Needles versus buds of Douglas fir (Pseudotsuga menziesii) [1-264 of 2116]

Needles are the photosynthetic leaves of Douglas fir, and buds hold the shoot apex and next season's leaf primordia. Both were collected in April, around the start of spring growth, and their total proteins were compared by label-free shotgun proteomics.

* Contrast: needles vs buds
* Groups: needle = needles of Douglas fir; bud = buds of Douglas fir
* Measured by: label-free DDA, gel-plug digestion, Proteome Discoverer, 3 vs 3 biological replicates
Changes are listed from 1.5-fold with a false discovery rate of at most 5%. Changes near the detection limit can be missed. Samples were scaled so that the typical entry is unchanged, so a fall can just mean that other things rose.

Of 2900 proteins compared, 1012 were higher and 1104 lower in “needle” than in “bud”.

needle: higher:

| id | name | factor |
| --- | --- | --- |
| PSME_00042690-RA | calcium sensing receptor, chloroplastic | 460-fold |
| PSME_00017665-RA | serine--glyoxylate aminotransferase | 330-fold |
| PSME_00035173-RA | protein TIC 62, chloroplastic | 330-fold |
| PSME_00001495-RA | malate dehydrogenase, glyoxysomal | 310-fold |
| PSME_00006772-RA | ATP synthase delta chain, chloroplastic | 290-fold |
| PSME_00029388-RA | probable aldo-keto reductase 4 | 280-fold |
| PSME_00039147-RA | ribulose bisphosphate carboxylase/oxygenase activase, chloroplastic isoform X1 | 250-fold |
| PSME_00038561-RA | phosphoglycerate kinase | 220-fold |
| PSME_00037903-RA | Carbonic anhydrase 2, CA2 isoform 1 | 200-fold |
| PSME_00001581-RA | V-type proton ATPase subunit H | 200-fold |
| PSME_00013419-RA | dirigent protein 22-like | 200-fold |
| PSME_00009045-RA | hypersensitive-induced response protein 1 | 170-fold |
| PSME_00040603-RA | short-chain dehydrogenase reductase 2a-like | 160-fold |
| PSME_00026033-RA | glyceraldehyde-3-phosphate dehydrogenase B, chloroplastic | 160-fold |
| PSME_00047569-RA | glucan endo-1,3-beta-glucosidase-like | 150-fold |
| PSME_00018462-RA | NtPRp27-like protein precursor | 130-fold |
| PSME_00015002-RA | serine hydroxymethyltransferase, mitochondrial | 130-fold |
| PSME_00005192-RA | ATP binding protein, putative | 120-fold |
| PSME_00003758-RA | ribulose 1,5-bisphosphate carboxylase/oxygenase large subunit (chloroplast) | 120-fold |
| PSME_00004883-RA | carbonic anhydrase 2-like | 120-fold |
| PSME_00055952-RA | chloroplast stem-loop binding protein of 41 kDa a, chloroplastic | 110-fold |
| PSME_00018823-RA | ribulose-1,5-bisphosphate carboxylase/oxygenase large subunit (chloroplast) | 110-fold |
| PSME_00037675-RA | glutathione S-transferase U17-like isoform X2 | 100-fold |
| PSME_00000556-RA | aldehyde dehydrogenase family protein | 99-fold |
| PSME_00004842-RA | Haloacid dehalogenase-like hydrolase superfamily protein isoform 1 | 98-fold |
| PSME_00010153-RA |  | 96-fold |
| PSME_00009871-RA | aspartate aminotransferase, chloroplastic | 94-fold |
| PSME_00037374-RA | glucan endo-1,3-beta-glucosidase-like | 94-fold |
| PSME_00006885-RA | bifunctional dihydroflavonol 4-reductase/flavanone 4-reductase | 92-fold |
| PSME_00025958-RA | sucrose-phosphatase 2-like | 87-fold |
| PSME_00018769-RA | ribulose 1,5-bisphosphate carboxylase/oxygenase large subunit | 87-fold |
| PSME_00035517-RA | coatomer subunit epsilon-1 | 86-fold |
| PSME_00001882-RA | chloroplast stem-loop binding protein of 41 kDa b, chloroplastic isoform X2 | 85-fold |
| PSME_00044818-RA | Uncharacterized protein isoform 2 | 85-fold |
| PSME_00017374-RA | glucan endo-1,3-beta-glucosidase-like | 84-fold |
| PSME_00015243-RA | ATP synthase CF1 epsilon chain (chloroplast) | 83-fold |
| PSME_00027664-RA | fructose-1,6-bisphosphatase, chloroplastic | 81-fold |
| PSME_00026747-RA | Sucrose phosphate synthase 3F isoform 5 | 78-fold |
| PSME_00054524-RA | chlorophyll a-b binding protein 151, chloroplastic | 77-fold |
| PSME_00014614-RA | glutamine synthetase cytosolic isozyme | 77-fold |
| PSME_00050341-RA | photosystem I reaction center subunit VI, chloroplastic | 77-fold |
| PSME_00036887-RA | ATP synthase CF1 beta chain (chloroplast) | 76-fold |
| PSME_00052084-RA | photosystem II 22 kDa protein, chloroplastic-like | 72-fold |
| PSME_00014377-RA | glutathione-s-transferase theta, gst, putative | 70-fold |
| PSME_00031011-RA | ribulose bisphosphate carboxylase small chain, chloroplastic-like | 68-fold |
| PSME_00007880-RA | phosphoribulokinase, chloroplastic | 66-fold |
| PSME_00001319-RA | Raffinose synthase family protein isoform 3 | 65-fold |
| PSME_00014376-RA | UDP-glycosyltransferase 86A2 | 63-fold |
| PSME_00056511-RA | aspartic proteinase nepenthesin-1-like | 57-fold |
| PSME_00032016-RA | major allergen Pru ar 1 | 57-fold |
| PSME_00022590-RA | probable glutathione S-transferase parC | 54-fold |
| PSME_00037194-RA | peroxiredoxin Q, chloroplastic | 54-fold |
| PSME_00011278-RA | sedoheptulose-1,7-bisphosphatase, chloroplastic | 54-fold |
| PSME_00015869-RA | thioredoxin-like protein | 54-fold |
| PSME_00029563-RA | ATP synthase CF1 alpha chain (chloroplast) | 53-fold |
| PSME_00005255-RA | ribulose-phosphate 3-epimerase, chloroplastic | 52-fold |
| PSME_00026047-RA | disease resistance response protein 206 | 50-fold |
| PSME_00012283-RA | O-acyltransferase WSD1-like isoform X2 | 50-fold |
| PSME_00021393-RA |  | 48-fold |
| PSME_00045631-RA | NAD(P)-binding Rossmann-fold superfamily protein | 48-fold |
| PSME_00039005-RA | oxygen-evolving enhancer protein 3-2, chloroplastic-like | 47-fold |
| PSME_00000498-RA | peptidyl-prolyl cis-trans isomerase CYP38, chloroplastic isoform X2 | 46-fold |
| PSME_00036722-RA | probable linoleate 9S-lipoxygenase 5 | 46-fold |
| PSME_00030831-RA | peroxisomal (S)-2-hydroxy-acid oxidase GLO1-like | 46-fold |
| PSME_00032446-RA | photosystem II 22 kDa protein, chloroplastic-like | 45-fold |
| PSME_00021336-RA | CF1 beta subunit of ATP synthase (chloroplast) | 45-fold |

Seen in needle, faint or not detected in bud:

| id | protein | replicates detected |
| --- | --- | --- |
| PSME_00021394-RA |  | 3/3 |
| PSME_00029194-RA | 2-oxoglutarate-iron(II)-dependent oxygenase | 3/3 |
| PSME_00003745-RA | L-gulonolactone oxidase | 3/3 |
| PSME_00000497-RA | peptidyl-prolyl cis-trans isomerase CYP38, chloroplastic | 3/3 |
| PSME_00018460-RA | Plant basic secretory protein (BSP) family protein | 3/3 |
| PSME_00034776-RA | protein SRG1-like | 3/3 |
| PSME_00032617-RA | aspartic proteinase nepenthesin-2-like | 3/3 |
| PSME_00031612-RA | uninformative | 3/3 |
| PSME_00018733-RA | carotenoid 9,10(9',10')-cleavage dioxygenase | 3/3 |
| PSME_00027223-RA | cationic peroxidase 1-like | 3/3 |
| PSME_00029389-RA | probable aldo-keto reductase 2 isoform X2 | 3/3 |
| PSME_00042623-RA | major allergen Pru ar 1 | 3/3 |
| PSME_00024781-RA | 15-cis-phytoene desaturase, chloroplastic/chromoplastic-like | 3/3 |
| PSME_00038260-RA | probable linoleate 9S-lipoxygenase 5-like isoform X2 | 3/3 |
| PSME_00017258-RA | uncharacterized hydrolase YNR064C-like | 3/3 |
| PSME_00030926-RA | uncharacterized oxidoreductase At1g06690, chloroplastic | 3/3 |
| PSME_00029419-RA |  | 3/3 |
| PSME_00054231-RA | glucan endo-1,3-beta-glucosidase-like | 3/3 |
| PSME_00047454-RA | peroxidase A2-like | 3/3 |
| PSME_00046578-RA | bifunctional dihydroflavonol 4-reductase/flavanone 4-reductase | 3/3 |
| PSME_00002435-RA | expansin-like protein precursor | 3/3 |
| PSME_00026001-RA |  | 3/3 |
| PSME_00037516-RA |  | 3/3 |
| PSME_00050594-RA | gibberellin 20-oxidase, putative | 3/3 |
| PSME_00035677-RA | aldehyde dehydrogenase family 2 member C4 isoform X2 | 3/3 |
| PSME_00049066-RA | cationic peroxidase 1-like | 3/3 |
| PSME_00013657-RA | peroxidase 5-like | 3/3 |
| PSME_00010156-RA | lichenase | 3/3 |
| PSME_00006173-RA | senescence-associated carboxylesterase 101 | 3/3 |
| PSME_00035274-RA | serine carboxypeptidase 1 | 3/3 |
| PSME_00020312-RA | phosphate metabolism protein 8-like | 3/3 |
| PSME_00026146-RA | 4-coumarate--CoA ligase-like 7 | 3/3 |
| PSME_00030818-RA | defensin Ec-AMP-D2-like | 3/3 |
| PSME_00004394-RA | peroxidase 5-like | 3/3 |
| PSME_00047735-RA | ribulose bisphosphate carboxylase/oxygenase activase, chloroplastic isoform X1 | 3/3 |
| PSME_00046158-RA | sigma factor sigb regulation protein rsbq, putative | 3/3 |
| PSME_00051407-RA | (RS)-norcoclaurine 6-O-methyltransferase | 3/3 |
| PSME_00003030-RA | acyl-coenzyme A oxidase 3, peroxisomal-like | 3/3 |
| PSME_00032225-RA | 12-oxophytodienoate reductase 2-like isoform X2 | 3/3 |
| PSME_00044712-RA | aarF domain-containing protein kinase 4 | 3/3 |
| PSME_00004953-RA | Cytochrome P450 76C4 | 3/3 |
| PSME_00034854-RA | dihydroflavonol-4-reductase-like | 3/3 |
| PSME_00005180-RA | protein STRICTOSIDINE SYNTHASE-LIKE 5-like | 3/3 |
| PSME_00003919-RA | GDP-mannose 3,5-epimerase 2 | 3/3 |
| PSME_00046448-RA | 2-oxoglutarate-iron(II)-dependent oxygenase | 3/3 |
| PSME_00034672-RA | aldehyde dehydrogenase family 2 member C4 | 3/3 |
| PSME_00023868-RA | ATPase family AAA domain-containing protein 3-B | 3/3 |
| PSME_00008955-RA | indole-3-acetate O-methyltransferase 1-like | 3/3 |
| PSME_00003922-RA | serine carboxypeptidase 1 | 3/3 |
| PSME_00052691-RA | geraniol 8-hydroxylase | 3/3 |
| PSME_00019907-RA | LOW QUALITY PROTEIN: probable nucleoredoxin 1 | 3/3 |
| PSME_00027224-RA | cationic peroxidase 1-like | 3/3 |
| PSME_00028810-RA | serine carboxypeptidase 24 isoform X2 | 3/3 |
| PSME_00050657-RA | 2-oxoacid-dependent dioxygenase | 3/3 |
| PSME_00047443-RA | UDP-glycosyltransferase 83A1-like | 3/3 |
| PSME_00003544-RA | lipase-like PAD4 | 3/3 |
| PSME_00006010-RA | vestitone reductase isoform X5 | 3/3 |
| PSME_00016489-RA |  | 3/3 |
| PSME_00037479-RA |  | 3/3 |
| PSME_00041512-RA |  | 3/3 |
| PSME_00029710-RA | translocon at the outer membrane of chloroplasts 64 | 3/3 |
| PSME_00012746-RA | uninformative | 3/3 |
| PSME_00007587-RA | probable aldo-keto reductase 1-like | 3/3 |
| PSME_00046252-RA | glutathione S-transferase U17-like | 3/3 |
| PSME_00007671-RA | catalase isozyme 1-like | 3/3 |
| PSME_00001007-RA | psbP domain-containing protein 3, chloroplastic isoform X1 | 3/3 |

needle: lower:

| id | description | factor |
| --- | --- | --- |
| PSME_00039876-RA | early nodulin-like protein 2 | 190-fold |
| PSME_00030813-RA | nuclear pore complex protein NUP50A | 130-fold |
| PSME_00013763-RA | chalcone synthase 1 | 130-fold |
| PSME_00024031-RA | UF642 l-GalL-responsive protein 1 | 120-fold |
| PSME_00037003-RA | leucoanthocyanidin dioxygenase | 62-fold |
| PSME_00015524-RA | RNA-binding family protein | 61-fold |
| PSME_00005308-RA | histone deacetylase HDT2-like | 55-fold |
| PSME_00010125-RA | phenylalanine ammonia-lyase-like | 53-fold |
| PSME_00033547-RA | flavonoid 3',5'-methyltransferase-like | 51-fold |
| PSME_00009433-RA | histone H2B | 51-fold |
| PSME_00029239-RA | Acid phosphatase 1 precursor, putative | 49-fold |
| PSME_00046026-RA | laccase-7-like | 38-fold |
| PSME_00038632-RA | ribosomal L1 domain-containing protein 1 isoform X1 | 34-fold |
| PSME_00000380-RA | histone H2B-like | 27-fold |
| PSME_00031639-RA | zinc finger CCCH domain-containing protein 14-like | 26-fold |
| PSME_00043581-RA | GDSL esterase/lipase At4g28780-like | 25-fold |
| PSME_00000376-RA | probable histone H2B.1-like | 25-fold |
| PSME_00018242-RA | delta-1-pyrroline-5-carboxylate synthase | 23-fold |
| PSME_00005904-RA | GRF1-interacting factor 1-like isoform X1 | 23-fold |
| PSME_00009207-RA | endoplasmic reticulum-Golgi intermediate compartment protein 3 | 23-fold |
| PSME_00023871-RA | GDSL esterase/lipase At5g03610 | 23-fold |
| PSME_00020927-RA | glycine-rich RNA-binding protein RZ1A-like | 22-fold |
| PSME_00035817-RA | ras GTPase-activating protein-binding protein 1 | 22-fold |
| PSME_00009333-RA | UBP1-associated protein 2B-like | 22-fold |
| PSME_00008851-RA | endoglucanase 6 | 21-fold |
| PSME_00045933-RA | urease accessory protein G isoform X1 | 21-fold |
| PSME_00038031-RA | proliferating cell nuclear antigen | 21-fold |
| PSME_00053956-RA | L-gulonolactone oxidase-like | 20-fold |
| PSME_00043085-RA | pathogenesis-related protein 5-like | 20-fold |
| PSME_00045104-RA | synaptotagmin-2 | 19-fold |
| PSME_00007485-RA | actin | 19-fold |
| PSME_00024754-RA | probable beta-D-xylosidase 7 | 18-fold |
| PSME_00046128-RA | anthocyanidin reductase | 18-fold |
| PSME_00013760-RA | chalcone synthase 1 | 18-fold |
| PSME_00018077-RA | ER membrane protein complex subunit 8/9 homolog | 17-fold |
| PSME_00000641-RA | Uncharacterized protein L484_007981 | 17-fold |
| PSME_00049016-RA | peroxidase 72-like | 17-fold |
| PSME_00033307-RA | Serine carboxypeptidase-like 35 | 17-fold |
| PSME_00043205-RA | piriformospora indica-insensitive protein 2 | 17-fold |
| PSME_00000131-RA | ATP-dependent Clp protease ATP-binding subunit clpA homolog CD4B, chloroplastic | 17-fold |
| PSME_00006402-RA | putative G3BP-like protein isoform X1 | 16-fold |
| PSME_00035579-RA | probable linoleate 9S-lipoxygenase 5 | 16-fold |
| PSME_00008449-RA | ubiquitin-conjugating enzyme E2 variant 1D-like | 16-fold |
| PSME_00006615-RA | DNA replication licensing factor MCM7-like isoform X2 | 16-fold |
| PSME_00026021-RA | carboxypeptidase Y-like | 16-fold |
| PSME_00021228-RA | anthocyanidin reductase | 16-fold |
| PSME_00019001-RA | methionine aminopeptidase 2B-like | 15-fold |
| PSME_00040484-RA | nucleolar protein 56-like | 15-fold |
| PSME_00000729-RA | RNA polymerase II transcriptional coactivator KELP | 14-fold |
| PSME_00054694-RA | probable inactive receptor kinase At1g48480 | 14-fold |
| PSME_00026799-RA | nucleolin | 14-fold |
| PSME_00031420-RA | protein BONZAI 1-like | 14-fold |
| PSME_00033245-RA | dihydroflavonol-4-reductase | 14-fold |
| PSME_00025339-RA | threonine dehydratase biosynthetic, chloroplastic-like | 14-fold |
| PSME_00041868-RA | LIM domain-containing protein WLIM2b isoform X1 | 14-fold |
| PSME_00016421-RA | L-ascorbate oxidase | 14-fold |
| PSME_00013602-RA | probable chalcone--flavonone isomerase 3 | 13-fold |
| PSME_00031559-RA | probable methyltransferase PMT21 | 13-fold |
| PSME_00005145-RA | ultraviolet-B receptor UVR8 | 13-fold |
| PSME_00003492-RA | polyadenylate-binding protein 2 | 12-fold |
| PSME_00050927-RA | pathogenesis-related protein bet V I family protein | 12-fold |
| PSME_00015016-RA | nuclear valosin-containing protein-like isoform X1 | 12-fold |
| PSME_00001595-RA | acidic leucine-rich nuclear phosphoprotein 32-related protein | 12-fold |
| PSME_00010697-RA | flap endonuclease 1 | 12-fold |
| PSME_00035785-RA | PHD finger protein ALFIN-LIKE 4 | 12-fold |
| PSME_00031660-RA | subtilisin-like protease SBT3.5 | 12-fold |

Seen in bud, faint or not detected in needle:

| gene or accession | description | replicates detected |
| --- | --- | --- |
| PSME_00037004-RA | leucoanthocyanidin dioxygenase | 3/3 |
| PSME_00057090-RA | fasciclin-like arabinogalactan protein 8 | 3/3 |
| PSME_00050431-RA | leucoanthocyanidin dioxygenase | 3/3 |
| PSME_00000094-RA | DNA replication licensing factor MCM2 | 3/3 |
| PSME_00055816-RA |  | 3/3 |
| PSME_00014613-RA | DNA replication licensing factor MCM6 | 3/3 |
| PSME_00040999-RA | RAN GTPase-activating protein 2 | 3/3 |
| PSME_00037845-RA | leucoanthocyanidin dioxygenase | 3/3 |
| PSME_00006455-RA | 65-kDa microtubule-associated protein 1 | 3/3 |
| PSME_00002098-RA | DNA (cytosine-5)-methyltransferase 1-like isoform X1 | 3/3 |
| PSME_00055105-RA | major allergen Pru ar 1 | 3/3 |
| PSME_00018410-RA | Flavonol synthase | 3/3 |
| PSME_00044726-RA | GDSL esterase/lipase At5g22810 | 3/3 |
| PSME_00001574-RA | Tubulin beta-1 chain | 3/3 |
| PSME_00016514-RA | DNA replication licensing factor MCM5 | 3/3 |
| PSME_00032422-RA | calreticulin isoform X2 | 3/3 |
| PSME_00001780-RA | high mobility group B protein 1-like | 3/3 |
| PSME_00024453-RA | linoleate 13S-lipoxygenase 2-1, chloroplastic-like, partial | 3/3 |
| PSME_00009614-RA | lysosomal beta glucosidase-like | 3/3 |
| PSME_00024968-RA | Hematological and neurological expressed 1-like protein | 3/3 |
| PSME_00029240-RA | acid phosphatase 1-like | 3/3 |
| PSME_00027111-RA | probable xyloglucan endotransglucosylase/hydrolase protein B | 3/3 |
| PSME_00037720-RA | peroxidase 12-like | 3/3 |
| PSME_00047352-RA | peroxidase 27-like | 3/3 |
| PSME_00028854-RA | not_annotated | 3/3 |
| PSME_00003697-RA | replication protein A 32 kDa subunit A | 3/3 |
| PSME_00019285-RA | ribonucleoside-diphosphate reductase large subunit isoform X2 | 3/3 |
| PSME_00006761-RA | short-chain dehydrogenase reductase 2a-like isoform 1 | 3/3 |
| PSME_00018319-RA | peptidyl-prolyl cis-trans isomerase NIMA-interacting 4 | 3/3 |
| PSME_00034015-RA | argininosuccinate synthase, chloroplastic-like | 3/3 |
| PSME_00028821-RA | replication protein A 70 kDa DNA-binding subunit B-like | 3/3 |
| PSME_00000472-RA | 3-ketoacyl-acyl carrier protein synthase I | 3/3 |
| PSME_00001106-RA | subtilisin-like protease | 3/3 |
| PSME_00022639-RA | Tubulin beta-1 chain | 3/3 |
| PSME_00004734-RA | polyamine oxidase | 3/3 |
| PSME_00015294-RA | DNA-directed RNA polymerases I and III subunit RPAC1 isoform X1 | 3/3 |
| PSME_00031000-RA | chalcone synthase 1 | 3/3 |
| PSME_00025154-RA | mRNA turnover protein 4 homolog | 3/3 |
| PSME_00018509-RA | U3 small nucleolar RNA-associated protein 15 homolog | 3/3 |
| PSME_00026808-RA | 60S ribosomal protein L30-like | 3/3 |
| PSME_00010698-RA | flap endonuclease-1, putative | 3/3 |
| PSME_00048518-RA | protein disulfide isomerase-like 1-6 isoform X7 | 3/3 |
| PSME_00002673-RA | sister chromatid cohesion 1 protein 4 | 3/3 |
| PSME_00006796-RA | U2 small nuclear ribonucleoprotein B'' | 3/3 |
| PSME_00044312-RA | beta-adaptin-like protein A | 3/3 |
| PSME_00028627-RA | probable xyloglucan endotransglucosylase/hydrolase protein B | 3/3 |
| PSME_00029877-RA | alpha carbonic anhydrase 7 | 3/3 |
| PSME_00005540-RA | probably inactive leucine-rich repeat receptor-like protein kinase IMK2 | 3/3 |
| PSME_00017671-RA | tubulin beta-8 chain | 3/3 |
| PSME_00020111-RA | Ubiquitin-conjugating enzyme 36 isoform 2 | 3/3 |
| PSME_00018336-RA | alpha-galactosidase | 3/3 |
| PSME_00025152-RA | benzyl alcohol O-benzoyltransferase | 3/3 |
| PSME_00001915-RA | thiol protease aleurain-like | 3/3 |
| PSME_00054409-RA | Eukaryotic aspartyl protease family protein, putative isoform 4, partial | 3/3 |
| PSME_00035254-RA | probable non-specific lipid-transfer protein 3 | 3/3 |
| PSME_00037499-RA | 37S ribosomal protein S9, mitochondrial | 3/3 |
| PSME_00029109-RA | protein HOTHEAD-like | 3/3 |
| PSME_00029654-RA | Calcium-dependent phosphotriesterase superfamily protein | 3/3 |
| PSME_00051095-RA | UDP-glucosyl transferase 73C3 | 3/3 |
| PSME_00044440-RA | endoglucanase 9 | 3/3 |
| PSME_00045070-RA | GDSL esterase/lipase At4g01130 | 3/3 |
| PSME_00005876-RA | protein transport protein SEC31 homolog B | 3/3 |
| PSME_00017836-RA | Expansin A1, ALPHA 1.2,EXPA1 | 3/3 |
| PSME_00044018-RA | RNA and export factor-binding protein 2 | 3/3 |
| PSME_00027427-RA | protein MATERNALLY EXPRESSED GENE 5-like | 3/3 |
| PSME_00056531-RA | probable acetyltransferase NATA1-like | 3/3 |

Needles are richer in photosynthesis and photorespiration proteins, including Rubisco and its activase, chloroplast ATP synthase, serine-glyoxylate aminotransferase, mitochondrial serine hydroxymethyltransferase and carbonic anhydrases. Buds have more proliferation markers (PCNA, the MCM2 and MCM6 replication licensing factors, histone H2B variants) and more flavonoid enzymes such as chalcone synthase and leucoanthocyanidin dioxygenase. Because Rubisco makes up so much of needle protein, the other needle proteins are diluted in the comparison.